Cbs Cystathionine beta-synthase, Rattus norvegicus

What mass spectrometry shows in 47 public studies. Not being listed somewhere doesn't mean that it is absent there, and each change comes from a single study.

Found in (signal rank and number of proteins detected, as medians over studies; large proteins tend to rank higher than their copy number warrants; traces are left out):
- liver | rank 380 of 3000 (14 studies, middle half 270 to 490)
- kidney | rank 480 of 4000 (6 studies, 410 to 940)
- urine | rank 380 of 1900 (1 study)
- cerebellum molecular layer | rank 770 of 5100 (1 study)
- frontal cortex | rank 1000 of 5800 (2 studies, 610 to 1500)
- trigeminal ganglion | rank 960 of 4800 (1 study)
- medial amygdala | rank 1000 of 4500 (1 study)
- primary hepatocytes | rank 720 of 2200 (1 study)
- kidney tubules | rank 1200 of 5900 (1 study)
- neocortex | rank 920 of 3300 (1 study)
- cochlea | rank 740 of 2000 (1 study)
- medial prefrontal cortex | rank 1100 of 4500 (1 study)
- spinal cord | rank 1200 of 5500 (4 studies, 1100 to 2200)
- cerebellar white matter | rank 1200 of 4900 (1 study)
- lateral septum | rank 1100 of 3800 (1 study)
- hippocampus | rank 1200 of 4400 (9 studies, middle half 1000 to 1300)
- brain | rank 1100 of 3200 (9 studies, middle half 890 to 1200)
- visual cortex | rank 1100 of 1900 (1 study)
- prostate | rank 1600 of 3900 (1 study)
- glomerulus | rank 2400 of 6200 (1 study)
- nucleus accumbens | rank 2400 of 5900 (2 studies, 2100 to 2800)
- cerebral cortex | rank 2000 of 3900 (1 study)
- cortical neurons | rank 2800 of 4700 (1 study)

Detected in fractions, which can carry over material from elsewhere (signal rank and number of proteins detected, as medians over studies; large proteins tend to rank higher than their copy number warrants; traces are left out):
- frontal cortex, synaptosomes | rank 1900 of 6700 (1 study)

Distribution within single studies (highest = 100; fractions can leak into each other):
- liver 100, kidney 40, brain 20, spleen 2
- kidney 100

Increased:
- spontaneously hypertensive vs Wistar Kyoto rats, both 30 weeks old — frontal cortex of 30-week-old rats — 1.6× (n=4)
- spontaneously hypertensive vs Wistar Kyoto rats, both 40 weeks old — frontal cortex of 40-week-old rats — 1.6× (n=4)

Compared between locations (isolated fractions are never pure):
- brain vs liver — Rattus norvegicus — 2.9× lower (n=3)
- kidney vs lung — Rattus norvegicus — 6.8× higher (n=8, technical repeats)
- kidney vs liver — Rattus norvegicus — 1.8× lower (n=3)
- liver vs brain — Rattus norvegicus — 4.8× higher (n=8, technical repeats)
- testis vs kidney — Rattus norvegicus — quantified only in kidney (n=4)